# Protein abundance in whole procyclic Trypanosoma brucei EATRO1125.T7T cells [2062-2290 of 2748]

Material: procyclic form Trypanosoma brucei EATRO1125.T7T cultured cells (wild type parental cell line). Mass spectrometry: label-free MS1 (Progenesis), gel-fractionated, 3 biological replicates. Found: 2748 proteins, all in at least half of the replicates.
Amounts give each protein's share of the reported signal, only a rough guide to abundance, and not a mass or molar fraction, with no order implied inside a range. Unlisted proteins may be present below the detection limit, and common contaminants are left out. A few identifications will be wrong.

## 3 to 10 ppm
TAX-1 Protein TAX-1
Tb04.24M18.150:mRNA-p1 hypothetical protein, conserved
Tb09.v4.0114 variant surface glycoprotein (VSG, atypical), putative
Tb10.v4.0069:pseudogenic_transcript-p1 variant surface glycoprotein (VSG, pseudogene), putative
Tb11.v5.0222.1-p1 NADH dehydrogenase [ubiquinone] flavoprotein 1, mitochondrial, putative
Tb11.v5.0289.1-p1 ubiquitin ligase, putative
Tb11.v5.0692.1-p1 Thiopurine S-methyltransferase (TPMT), putative
TB927.1.1370 rRNA biogenesis protein, putative
Tb927.1.1620 ATP-dependent DEAD/H RNA helicase, putative
TB927.1.180 retrotransposon hot spot protein 1 (RHS1), putative
Tb927.1.240:pseudogenic_transcript-p1 retrotransposon hot spot protein (RHS, pseudogene), putative
TB927.1.2990 kinetoplast ribosomal PPR-repeat containing protein 2
TB927.1.3250 Domain of unknown function (DUF4456), putative
TB927.1.3300 Myotubularin-related protein, putative
TB927.1.540 DNA-directed RNA polymerase III, putative
TB927.1.740 phosphatidylinositol-4-phosphate 5-kinase related
TB927.1.840 transmembrane protein, putative
Tb927.10.10130:mRNA-p1 RNA editing mediator complex protein 1
Tb927.10.10320:mRNA-p1 dynein light chain Tctex-type, putative
Tb927.10.10330:mRNA-p1 Anaphase-promoting complex subunit CDC27
Tb927.10.10730:mRNA-p1 RNA Interference Factor 5
Tb927.10.11020:mRNA-p1 DNA mismatch repair protein MSH2, putative
Tb927.10.11340:mRNA-p1 hypothetical protein, conserved
Tb927.10.11610:mRNA-p1 SKP1-like protein
Tb927.10.12390:mRNA-p1 hypothetical protein, conserved
Tb927.10.12510:mRNA-p1 P-type H+-ATPase, putative
Tb927.10.12540:mRNA-p1 NADH-ubiquinone oxidoreductase complex I subunit, putative
Tb927.10.12630:mRNA-p1 hypothetical protein, conserved
Tb927.10.12820:mRNA-p1 hypothetical protein, conserved
Tb927.10.12850:mRNA-p1 ttaggg binding factor
Tb927.10.12970:mRNA-p1 AN1-like zinc finger, putative
Tb927.10.12990:mRNA-p1 predicted ankyrin repeat family protein
Tb927.10.13040:mRNA-p1 procyclic-enriched flagellar receptor adenylate cyclase 4
Tb927.10.13450:mRNA-p1 hypothetical protein, conserved
Tb927.10.13850:mRNA-p1 ATP12 chaperone protein, putative
Tb927.10.13980:mRNA-p1 btb/poz domain containing protein, putative
Tb927.10.14200:mRNA-p1 syntaxin 5
Tb927.10.14480:mRNA-p1 hypothetical protein, conserved
Tb927.10.14740:mRNA-p1 hypothetical protein, conserved
Tb927.10.15010:mRNA-p1 lipoic acid synthetase, mitochondrial precursor, putative
Tb927.10.1830:mRNA-p1 syntaxin, putative
Tb927.10.1860:mRNA-p1 hypothetical protein, conserved
Tb927.10.1900:mRNA-p1 DNA topoisomerase IA, putative
Tb927.10.200:mRNA-p1 vacuolar ATP synthase, putative
Tb927.10.2040:mRNA-p1 STE group serine/threonine-protein kinase, putative
Tb927.10.210:mRNA-p1 GPI transamidase component GAA1
Tb927.10.4060:mRNA-p1 Ankyrin repeats (3 copies), putative
Tb927.10.430:mRNA-p1 peroxidase, putative
Tb927.10.4610:mRNA-p1 dolicholphosphate-mannose synthase, putative
Tb927.10.5040:mRNA-p1 chaperone protein DnaJ, putative
Tb927.10.5220:mRNA-p1 hypothetical protein, conserved
Tb927.10.5310:mRNA-p1 SNF1-related protein kinases, putative
Tb927.10.5830:mRNA-p1 hypothetical protein, conserved
Tb927.10.6850:mRNA-p1 Mitochondrial ribosomal protein S18, putative
Tb927.10.7280:mRNA-p1 pre-mRNA splicing factor ATP-dependent RNA helicase, putative
Tb927.10.740:mRNA-p1 structural maintenance of chromosome 4, putative
Tb927.10.7880:mRNA-p1 Sperm tail/Sperm tail C-terminal domain containing protein, putative
Tb927.10.7990:mRNA-p1 replication factor C subunit 3, putative
Tb927.10.810:mRNA-p1 Pentatricopeptide repeat protein (PPR), putative
Tb927.10.8600:mRNA-p1 Vps54-like protein, putative
Tb927.10.9050:mRNA-p1 pseudouridine synthase TruD, putative
Tb927.10.9080:mRNA-p1 pteridine transporter, putative
Tb927.10.9150:mRNA-p1 hypothetical protein, conserved
Tb927.10.9260:mRNA-p1 hypothetical protein, conserved
Tb927.10.9970:mRNA-p1 hypothetical protein, conserved
Tb927.11.10080:mRNA-p1 LSU ribosomal protein, mitochondrial, putative
Tb927.11.10430:mRNA-p1 hypothetical protein, conserved
Tb927.11.1080:mRNA-p1 Nucleolar protein 60
Tb927.11.10840:mRNA-p1 hypothetical protein, conserved
Tb927.11.11560:mRNA-p1 DNA topoisomerase II beta, putative
Tb927.11.12560:mRNA-p1 hypothetical protein
Tb927.11.12840:mRNA-p1 Domain of unknown function (DUF4486), putative
Tb927.11.13400:mRNA-p1 Bromodomain, putative
Tb927.11.13580:mRNA-p1 ubiquinone biosynthesis protein-like protein
Tb927.11.13650:mRNA-p1 cytochrome b5, putative
Tb927.11.13690.1-p1 Radial spoke protein 11
Tb927.11.13910:mRNA-p1 NADH dehydrogenase (ubiquinone) 1 alpha subcomplex subunit, putative
Tb927.11.13970:mRNA-p1 Pab1p-dependent poly(A) ribonuclease subunit, putative
Tb927.11.14170:mRNA-p1 hypothetical protein, conserved
Tb927.11.14460:mRNA-p1 ADP-ribosylation factor GTPase activating protein 1, putative
Tb927.11.14980:mRNA-p1 mitochondrial ribosomal protein L38
Tb927.11.15030:mRNA-p1 small GTPase
Tb927.11.15140:mRNA-p1 bilobe region protein, putative
Tb927.11.15290:mRNA-p1 eRF1 methyltransferase catalytic subunit, putative
Tb927.11.15480:mRNA-p1 heat shock protein Hsp20, putative
Tb927.11.15730:mRNA-p1 cyclic nucleotide-binding domain containing protein, putative
Tb927.11.1660:mRNA-p1 vesicular transport protein (CDC48 homologue), putative
Tb927.11.16670:mRNA-p1 hypothetical protein, conserved
Tb927.11.1910:mRNA-p1 cation transporter protein, putative
Tb927.11.2280:mRNA-p1 BRO1-like domain/ALIX V-shaped domain binding to HIV, putative
Tb927.11.2730:mRNA-p1 UDP-galactose 4-epimerase
Tb927.11.3100:mRNA-p1 Present in the outer mitochondrial membrane proteome 13
Tb927.11.3340:mRNA-p1 RNA-binding protein 34, putative
Tb927.11.3360:mRNA-p1 Component of motile flagella 22
Tb927.11.350:mRNA-p1 RNA-binding protein, putative
Tb927.11.3550:mRNA-p1 XPA-interacting protein, putative
Tb927.11.4530:mRNA-p1 N-acetyltransferase subunit ARD1
Tb927.11.4780:mRNA-p1 pyruvate dehydrogenase (lipoamide) kinase, putative
Tb927.11.4810:mRNA-p1 hypothetical protein, conserved
Tb927.11.4850:mRNA-p1 hypothetical protein, conserved
Tb927.11.5030:mRNA-p1 hypothetical protein, conserved
Tb927.11.5190:mRNA-p1 leucine-rich repeat protein (LRRP), putative
Tb927.11.5500:mRNA-p1 Mitochondrial SSU ribosomal protein, putative
Tb927.11.5640:mRNA-p1 hypothetical protein, conserved
Tb927.11.610:mRNA-p1 hypothetical protein, conserved
Tb927.11.6320:mRNA-p1 MRB1-associated protein
Tb927.11.6490:mRNA-p1 hypothetical protein, conserved
Tb927.11.6710:mRNA-p1 predicted tetratricopeptide repeat (TPR) protein
Tb927.11.7850:mRNA-p1 hypothetical protein, conserved
Tb927.11.8230:mRNA-p1 hypothetical protein, conserved
Tb927.11.8450:mRNA-p1 Amastin surface glycoprotein, putative
Tb927.11.9120:mRNA-p1 SNF2 family N-terminal domain/Ring finger domain containing protein, putative
Tb927.11.9630:mRNA-p1 Snf7, putative
Tb927.11.9750:mRNA-p1 Protein of unknown function (DUF498/DUF598), putative
Tb927.11.9930:mRNA-p1 NADH dehydrogenase (ubiquinone) 1 beta subcomplex subunit, putative
Tb927.2.1140:pseudogenic_transcript-p1 retrotransposon hot spot protein 3 (RHS3), interrupted
Tb927.2.400:mRNA-p1 retrotransposon hot spot protein 2 (RHS2), putative
Tb927.2.4050:mRNA-p1 hypothetical protein, conserved
Tb927.2.4540:mRNA-p1 Small nuclear ribonucleoprotein-associated protein B (snRNP-B) (Sm protein B) (Sm-B) (SmB), putative
Tb927.2.5870:mRNA-p1 hypothetical protein, conserved
Tb927.3.1140:mRNA-p1 Surp module, putative
Tb927.3.1600:mRNA-p1 Mitochondrial import inner membrane translocase subunit 10
Tb927.3.2110:mRNA-p1 Mitochondrial import inner membrane translocase subunit TIM50
Tb927.3.2290:mRNA-p1 chaperone protein DnaJ, putative
Tb927.3.2350:mRNA-p1 hypothetical protein, conserved
Tb927.3.3220:mRNA-p1 RNA polymerase-associated protein CTR9, putative
Tb927.3.3280:mRNA-p1 vacuolar protein sorting-associated protein 4, putative
Tb927.3.3820:mRNA-p1 hypothetical protein, conserved
Tb927.3.4650:mRNA-p1 C-8 sterol isomerase, putative
Tb927.3.4890:mRNA-p1 ubiquinone biosynthesis protein COQ7 homolog, putative
Tb927.3.5240:mRNA-p1 kinetoplast ribosomal PPR-repeat containing protein 8
Tb927.3.820:mRNA-p1 LSU ribosomal protein, mitochondrial, putative
Tb927.4.1950:mRNA-p1 NADPH-dependent diflavin oxidoreductase 1
Tb927.4.2300:mRNA-p1 hypothetical protein, conserved
Tb927.4.2630:mRNA-p1 ATP-dependent DEAD/H RNA helicase, putative
Tb927.4.3130:mRNA-p1 Component of motile flagella 18
Tb927.4.3300:mRNA-p1 mitochondrial ATP-dependent zinc metallopeptidase, putative
Tb927.4.3540:mRNA-p1 hypothetical protein, conserved
Tb927.4.3670:mRNA-p1 CBF/Mak21 family, putative
Tb927.4.4660:mRNA-p1 Protein of unknown function DUF84, putative
Tb927.4.4930:mRNA-p1 symplekin, putative
Tb927.4.4940:mRNA-p1 SUMO-interacting motif-containing protein
Tb927.4.5010:mRNA-p1 calreticulin, putative
Tb927.5.1560:mRNA-p1 ATP-dependent DEAD/H RNA helicase, putative
Tb927.5.1680:mRNA-p1 hypothetical protein, conserved
Tb927.5.1730 Ecotin-like protein 4
Tb927.5.2150:mRNA-p1 hypothetical protein, conserved
Tb927.5.2270:mRNA-p1 Component of motile flagella 44
Tb927.5.2520:mRNA-p1 TPR repeat, putative
Tb927.5.2580:mRNA-p1 hypothetical protein, conserved
Tb927.5.2650:mRNA-p1 L-galactonolactone oxidase
Tb927.5.4310:mRNA-p1 GTP-binding protein, putative
Tb927.5.760:mRNA-p1 Cell cycle sequence binding phosphoprotein, putative
Tb927.5.990:mRNA-p1 hypothetical protein, conserved
Tb927.6.1190:mRNA-p1 Plus-3 domain/Zinc finger, C3HC4 type (RING finger), putative
Tb927.6.1430:mRNA-p1 hypothetical protein, conserved
Tb927.6.1660:mRNA-p1 hypothetical protein, conserved
Tb927.6.1730:mRNA-p1 hypothetical protein, conserved
Tb927.6.1800:mRNA-p1 protein phosphatase 2C, putative
Tb927.6.1830:mRNA-p1 Cleavage stimulation factor subunit 50, putative
Tb927.6.2000:mRNA-p1 spliceosome-associated protein, putative
Tb927.6.2600:mRNA-p1 Protein of unknown function (DUF1077), putative
Tb927.6.2610:mRNA-p1 hypothetical protein, conserved
Tb927.6.2840:mRNA-p1 Serine/threonine-protein kinase RIO2, putative
Tb927.6.3570:mRNA-p1 tubulin-tyrosine ligase-like protein, conserved
Tb927.6.4180:mRNA-p1 FUN14 family, putative
Tb927.7.1100:mRNA-p1 hypothetical protein, conserved
Tb927.7.1170:mRNA-p1 RNA-binding protein Y14
Tb927.7.1220:mRNA-p1 hypothetical protein, conserved
Tb927.7.1260:mRNA-p1 hypothetical protein, conserved
Tb927.7.1610:mRNA-p1 6-phosphofructo-2-kinase/fructose-2,6-biphosphatase, putative
Tb927.7.2310:mRNA-p1 DNA primase small subunit, putative
Tb927.7.2410:mRNA-p1 Dynamin family, putative
Tb927.7.3180:mRNA-p1 adaptor complex AP-1 medium subunit, putative
Tb927.7.3630:mRNA-p1 TPR-repeat-containing chaperone protein DNAJ, putative
Tb927.7.3890.2:mRNA-p1 hypothetical protein, conserved
Tb927.7.4440:mRNA-p1 NAD dependent epimerase/dehydratase family, putative
Tb927.7.5240:mRNA-p1 Flagellum attachment zone protein 21
Tb927.7.5300:mRNA-p1 C2 domain/Ankyrin repeats (3 copies), putative
Tb927.7.530:mRNA-p1 FYVE zinc finger, putative
Tb927.7.5610:mRNA-p1 hypothetical protein, conserved
Tb927.7.5950:mRNA-p1 protein associated with differentiation 3, putative
Tb927.7.6290:mRNA-p1 kinesin, putative
Tb927.7.6420:mRNA-p1 hypothetical protein, conserved
Tb927.7.6790:mRNA-p1 hypothetical protein, conserved
Tb927.7.6820:mRNA-p1 hypothetical protein, conserved
Tb927.7.7030:mRNA-p1 zinc-finger of a C2HC-type, putative
Tb927.7.7180:mRNA-p1 leucine-rich repeat protein 1 (LRRP1), putative
Tb927.7.910:mRNA-p1 hypothetical protein, conserved
Tb927.8.1260:mRNA-p1 Nucleolar protein 112
Tb927.8.1980:mRNA-p1 Beta propeller protein 1
Tb927.8.2240:mRNA-p1 Tryptophanyl-tRNA synthetase 2
Tb927.8.3340:mRNA-p1 hypothetical protein, conserved
Tb927.8.3470:mRNA-p1 Vesicle transport v-SNARE protein N-terminus, putative
Tb927.8.3810:mRNA-p1 hypothetical protein, conserved
Tb927.8.4370:mRNA-p1 hypothetical protein, conserved
Tb927.8.4710:mRNA-p1 amino acid transporter, putative
Tb927.8.4770:mRNA-p1 small GTP-binding protein Rab18
Tb927.8.5760:mRNA-p1 Ankyrin repeats (many copies)/Alpha/beta hydrolase family, putative
Tb927.8.6460:mRNA-p1 kinase binding protein CGI-121, putative
Tb927.8.6480 folate-binding protein YgfZ, putative
Tb927.8.6900:mRNA-p1 transport protein particle (TRAPP) component, putative
Tb927.8.6950:mRNA-p1 roadblock/LC7 family member
Tb927.8.7730:mRNA-p1 Sphingosine N-acyltransferase, putative
Tb927.8.8200:mRNA-p1 Flagellar-associated protein 59, putative
Tb927.9.10450:mRNA-p1 hypothetical protein, conserved
Tb927.9.10500:mRNA-p1 HAD hydrolase, TIGR01456 family/HAD hydrolase, family IIA, putative
Tb927.9.10690:mRNA-p1 Protein of unknown function (DUF2009), putative
Tb927.9.11770:mRNA-p1 Fusaric acid resistance protein-like, putative
Tb927.9.12330:mRNA-p1 thioredoxin, putative
Tb927.9.12360:mRNA-p1 RNA-binding protein, putative
Tb927.9.12780:mRNA-p1 Leucine carboxyl methyltransferase/Cupin-like domain containing protein, putative
Tb927.9.13280:mRNA-p1 Double RNA binding domain protein 9
Tb927.9.14420:mRNA-p1 Peptidyl-prolyl cis-trans isomerase C, mitochondrial, putative
Tb927.9.1710:mRNA-p1 hypothetical protein, conserved
Tb927.9.1880:mRNA-p1 WD domain, G-beta repeat, putative
Tb927.9.1980:mRNA-p1 hypothetical protein, conserved
Tb927.9.2020:mRNA-p1 60S ribosomal protein L38, putative
Tb927.9.2270:mRNA-p1 hypothetical protein, conserved
Tb927.9.2560:mRNA-p1 TLC domain containing protein, putative
Tb927.9.2730:mRNA-p1 hypothetical protein, conserved
Tb927.9.4290:mRNA-p1 hypothetical protein, conserved
Tb927.9.4500:mRNA-p1 heat shock protein, putative
Tb927.9.6100:mRNA-p1 PTP1-interacting protein, 39 kDa
Tb927.9.8680:mRNA-p1 cytochrome c oxidase assembly factor, putative
Tb927.9.8780:mRNA-p1 tRNA nucleotidyltransferase, putative
Tb927.9.8815:mRNA-p1 hypothetical protein
Tb927.9.9230:mRNA-p1 hypothetical protein, conserved
Tb927.9.9870:mRNA-p1 Kinesin-13 6, putative